**Fam193b Family with sequence similarity 193, member B, Rattus norvegicus**

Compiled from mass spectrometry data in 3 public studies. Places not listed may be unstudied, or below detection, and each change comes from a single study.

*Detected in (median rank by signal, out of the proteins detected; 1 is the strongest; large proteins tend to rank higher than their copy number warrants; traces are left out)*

- INS-1 cells  #2500 of 5000 (1 study)
- heart primordium  #4200 of 7200 (1 study)
- INS-1E cells  #5300 of 10000 (1 study)
- primitive heart tube  #4900 of 7100 (1 study)

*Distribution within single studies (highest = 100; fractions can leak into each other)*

- fractions of INS-1E cells: membranes 100, nucleus 86, whole 52, cytoplasm 24

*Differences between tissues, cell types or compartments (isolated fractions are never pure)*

- Rattus norvegicus INS-1E cells; cytoplasm vs total lysate: 2.8-fold lower (n=3)
- Rattus norvegicus INS-1E cells; membrane fraction vs total lysate: 1.5-fold higher (n=3)
- Rattus norvegicus INS-1E cells; nucleus vs total lysate: 1.6-fold higher (n=3)